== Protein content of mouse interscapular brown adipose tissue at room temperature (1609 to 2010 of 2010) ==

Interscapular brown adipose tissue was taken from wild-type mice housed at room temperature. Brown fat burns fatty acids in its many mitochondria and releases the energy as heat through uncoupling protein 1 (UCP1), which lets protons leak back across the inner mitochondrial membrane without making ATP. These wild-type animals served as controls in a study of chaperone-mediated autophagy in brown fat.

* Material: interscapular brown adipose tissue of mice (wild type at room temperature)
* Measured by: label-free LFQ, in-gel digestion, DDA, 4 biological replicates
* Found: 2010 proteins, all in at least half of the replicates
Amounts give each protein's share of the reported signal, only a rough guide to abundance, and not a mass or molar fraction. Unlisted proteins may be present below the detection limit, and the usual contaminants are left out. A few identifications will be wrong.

symbol	amount (ppm)	seen_in
Dctn4	36	4/4
Ipo5	36	4/4
Ppp3ca/Ppp3cb	36	4/4
Atl2	36	4/4
Ruvbl2	36	3/4
Eif3m	36	3/4
Cops5	35	2/4
P01631	35	2/4
Lamtor1	35	3/4
Tfrc	35	4/4
Pabpn1	35	3/4
Ap1m1	35	4/4
Rdh14	35	4/4
Rab8a	35	4/4
Entpd1	35	3/4
Cfd	35	2/4
Tjp1	35	4/4
Emc8	35	3/4
Snrpa1	35	4/4
Icam2	35	4/4
Twf1	35	4/4
Surf4	35	4/4
Septin8	35	4/4
Wasf2	35	4/4
Lasp1	35	4/4
Mipep	35	3/4
Galk2	35	3/4
Ddx17	35	3/4
Nudt8	35	4/4
Abracl	35	4/4
Eif6	34	4/4
Adck1	34	4/4
Idi1	34	4/4
Mrpl14	34	3/4
Xpnpep1	34	4/4
Cnp	34	4/4
Psmb10	34	3/4
Erp44	34	2/4
Gorasp2	34	3/4
Tollip	34	4/4
Rbbp9	34	4/4
Ctnnb1	34	4/4
C8g	34	4/4
Clec3b	34	3/4
Ppp1cc	33	2/4
Dhrs1	33	4/4
Atad1	33	4/4
Hdlbp	33	4/4
Hspa1b/Hspa1a	33	4/4
Bin1	33	3/4
Ddhd2	33	4/4
Fcgrt	33	4/4
Slc27a2	33	4/4
Hpcal1/Hpca	33	3/4
Dazap1	33	4/4
Srsf5	33	2/4
Dync1h1	33	4/4
Gps1	33	4/4
Dcxr	33	4/4
Esyt2	33	4/4
Prkag1	33	3/4
Plcd1	33	4/4
Mpv17	33	3/4
Stxbp3	33	4/4
Myh11	33	3/4
Myh1	33	3/4
Hdac2/Hdac1	32	4/4
Mrps18b	32	4/4
Clta	32	4/4
Afm	32	4/4
Synj2bp	32	4/4
Tars2	32	4/4
Bag6	32	4/4
Tmx2	32	4/4
Pgm2	32	4/4
Nol3	32	4/4
Cab39	32	4/4
Tpm4	32	4/4
Actn2	32	3/4
Psmb9	32	3/4
Ipo7	32	4/4
Cers2	32	2/4
Guf1	32	4/4
Ppp6c	32	4/4
Scrn3	32	4/4
Nap1l1	32	2/4
Ccdc51	32	4/4
Rars2	32	4/4
Blmh	31	4/4
Marcks	31	4/4
Cyrib	31	4/4
Pdlim7	31	3/4
Lgmn	31	3/4
Gba1	31	3/4
Atp2b4	31	4/4
Asah1	31	4/4
Uba2	31	4/4
Api5	31	4/4
Glb1	30	4/4
Aimp2	30	4/4
Ptbp3	30	3/4
Kank3	30	3/4
Skic8	30	4/4
Acot7	30	4/4
U2af2	30	4/4
Eif2a	30	3/4
Des	30	3/4
Rbp4	30	3/4
Coro1c	30	4/4
Rars1	30	4/4
Gypa	30	2/4
C8b	30	4/4
Sephs1	29	3/4
Plbd1	29	3/4
Pakap	29	4/4
Ndrg1	29	3/4
Txndc5	29	4/4
Asns	29	4/4
Sarnp	29	4/4
Nhp2	29	4/4
Mrpl10	29	4/4
Mrpl18	28	2/4
Emc10	28	4/4
Cryl1	28	4/4
Cyfip1	28	3/4
Nudt12	28	4/4
Matr3	28	4/4
Flot2	28	3/4
Eif3e	28	4/4
Anp32e	28	4/4
Aox1	28	4/4
Banf1	28	3/4
Gns	28	4/4
Flot1	28	4/4
Snx9	28	3/4
Dync1li1	28	4/4
Pxmp2	28	4/4
Ppp2r1b	27	3/4
Bub3	27	4/4
Trappc3	27	2/4
Nploc4	27	4/4
Uchl3/Uchl4	27	2/4
Flnb	27	3/4
Yars2	27	4/4
Rad23b	27	3/4
Ist1	27	4/4
Sirt5	27	3/4
Hsd17b11/Hsd17b13	27	4/4
Nono	27	4/4
Btnl9	27	3/4
Msi2	26	3/4
Pdpr	26	3/4
Tmem38a	26	3/4
Upf1	26	4/4
Eif3h	26	3/4
Cd300lg	26	2/4
Nubpl	26	3/4
Sult1a1	26	4/4
Srsf7	26	2/4
Gsta3/Gsta2/Gsta1	26	2/4
Mars1	26	3/4
Fbp2	26	4/4
Mcts1/Mcts2	26	3/4
Pald1	26	3/4
Hnmt	26	2/4
Inhca	26	4/4
C9	26	2/4
Pars2	26	3/4
Ubqln1	25	3/4
Serpina6	25	3/4
Ilvbl	25	4/4
Padi2	25	2/4
Slc30a9	25	2/4
Mrpl45	25	3/4
Enpep	25	4/4
Slc25a16	25	3/4
Slirp	25	2/4
Mrpl41	25	2/4
Sae1	25	4/4
Smc3	24	2/4
Efnb1	24	3/4
Tln2	24	4/4
Rap1gds1	24	4/4
Dpysl3	24	3/4
Gnpat	24	4/4
Plbd2	24	4/4
Cox20	24	3/4
C5	24	4/4
Dlg1	24	3/4
Psph	24	2/4
Cyp4b1	24	3/4
Snap23	24	3/4
Prrc1	24	4/4
Nme3	24	2/4
Fkbp4	23	3/4
Aimp1	23	3/4
Lamtor2	23	4/4
Ppm1b	23	2/4
Gys2	23	4/4
Pcmt1	23	2/4
Dctn1	23	3/4
Abhd12	22	3/4
Dkc1	22	4/4
Dnajb4	22	3/4
Srm	22	2/4
Aldh16a1	22	3/4
Qars1	22	4/4
Tubb2b	22	2/4
Trmt10c	22	2/4
Rab8b	22	4/4
Pex14	22	4/4
Srrt	21	4/4
Tmem256	21	2/4
Prkar1a	21	3/4
Crot	21	4/4
Slc25a44	21	4/4
Xpo1	21	4/4
Dnajc7	21	4/4
Hm13	21	3/4
Ckap4	21	4/4
Cdh2	20	3/4
Osbpl9	20	4/4
Marchf5	20	3/4
Mrpl20	20	3/4
Abcb7	20	3/4
Pde3b	20	3/4
Atp6v1c1	20	4/4
Eif4g2	20	4/4
Vapa	20	2/4
Timm17a	20	2/4
Ubap2l	20	4/4
Rab35	20	2/4
Prpsap2	20	4/4
Vat1l	20	3/4
Ap2a1	19	4/4
Npc1	19	3/4
Rbm39	19	3/4
Pfdn5	19	3/4
Fhl3	19	2/4
Ssr4	19	2/4
Lbr	19	2/4
Cyp2b10	19	2/4
Cnn3	18	3/4
Aprt	18	4/4
Srp68	18	4/4
Slc4a4	18	2/4
Umps	18	3/4
Trnt1	18	2/4
Plcb3	18	3/4
Lpp	18	2/4
Top2b	17	2/4
Fnta	17	4/4
Atxn10	17	3/4
Tmem38b	17	2/4
Ap2s1	17	2/4
Kif5b	17	4/4
Tubb3	17	2/4
Th	17	3/4
Pex19	17	2/4
Abhd16a	17	2/4
Ano10	17	2/4
Nefl	17	2/4
Tbc1d13	17	3/4
Cul4a	17	3/4
Gcat	17	4/4
P01668	17	2/4
Lpcat3	17	2/4
Clptm1	17	4/4
Lifr	16	4/4
Prkaa1	16	2/4
Prpsap1	16	4/4
Csde1	16	2/4
Sgcb	16	2/4
Napg	16	2/4
Dek	16	2/4
Lactb	16	2/4
Man2c1	16	3/4
Iars1	16	3/4
Rpl19	16	2/4
Col18a1	16	2/4
Cyp2f2	16	3/4
Abcd2	16	2/4
Lamtor4	16	2/4
Klhl41	16	3/4
C4bpa	16	2/4
Hnrnph2	16	2/4
Mrps25	15	4/4
Timm29	15	2/4
Gja1	15	2/4
Trmu	15	2/4
Ganc	15	3/4
Rab3a	15	2/4
Impdh2	15	3/4
Ptpmt1	15	3/4
Prx	15	2/4
Myot	15	2/4
Retsat	15	4/4
Fbn1	15	2/4
Asrgl1	15	2/4
Guk1	14	2/4
Hook3	14	3/4
Shmt2	14	2/4
Fdps	14	3/4
Tomm40l	14	2/4
Tmed2	14	2/4
Mboat7	14	2/4
Cpn2	14	2/4
Snrnp70	14	2/4
Pter	14	2/4
Ndrg3	14	2/4
Chmp4b	14	2/4
Cul5	13	4/4
Selenoo	13	3/4
Glrx	13	2/4
Timm10b	13	2/4
Puf60	13	2/4
Mpi	13	2/4
Eftud2	13	2/4
Pea15	13	2/4
Tecpr1	13	2/4
Cr1l	13	2/4
Slc25a46	13	2/4
Sh3bgr	13	2/4
Rbpms	13	2/4
Lin7c/Lin7b/Lin7a	13	2/4
Pfas	13	2/4
Afdn	12	2/4
Dnajc15	12	2/4
Tmpo	12	2/4
Usp9x	12	2/4
Pcna	12	2/4
Ube3a	12	2/4
Fn1	12	4/4
G3bp1	12	2/4
Atxn2	12	2/4
Cltb	12	2/4
Cbx1	12	2/4
Faf2	12	2/4
Klkb1	12	2/4
Mybbp1a	12	3/4
Lmf1	12	4/4
Nlrx1	12	2/4
Armc10	12	2/4
Dctn3	12	2/4
Fn3krp	12	4/4
Hexa	11	2/4
Col1a2	11	2/4
Mtm1	11	2/4
Ddx3y	11	2/4
Lamb2	11	2/4
Gatd1	11	2/4
Gpat4	11	2/4
Abhd15	11	3/4
Trappc5	11	2/4
Nhlrc2	10	2/4
Nefm	10	2/4
Fmo2	10	2/4
Ubac1	10	3/4
Dnajb1	10	3/4
Rbmxl1/Rbmx	10	2/4
Ctss	10	2/4
Mtpap	9.7	2/4
Agt	9.2	2/4
Actl6a	9	3/4
Xpo7	8.6	3/4
Macf1	8.5	2/4
Nup93	8.3	2/4
Hmgcs1	8.2	2/4
Slc25a26	8.1	2/4
Cdk5	8.1	2/4
Chordc1	8	4/4
Denr	8	2/4
Pigk	7.9	2/4
Dbnl	7.8	2/4
Ampd1	7.5	2/4
Gcn1	7.5	2/4
Jup	7.3	2/4
Qrsl1	6.9	2/4
Lss	6.9	2/4
Ate1	6.6	2/4
Osbp	6.6	2/4
Smyd1	6.6	2/4
Cast	6.5	2/4
Stat5a	6.5	2/4
Slc44a1	6.3	2/4
Ugdh	6.3	2/4
Drg2	6.2	2/4
Nt5c2	6.1	2/4
Spag9	6	2/4
Fadd	5.9	3/4
Trim72	5.9	2/4
Sec62	5.4	2/4
Ecpas	5.4	2/4
Hcfc1	5	2/4
Dolk	4.8	2/4
Dysf	4.7	2/4
Ap3d1	4.6	2/4
Mob4	4.2	2/4
Hgs	3.7	2/4
Nceh1	3.6	2/4
Prpf8	2.9	2/4
Acaa1b	2.7	2/4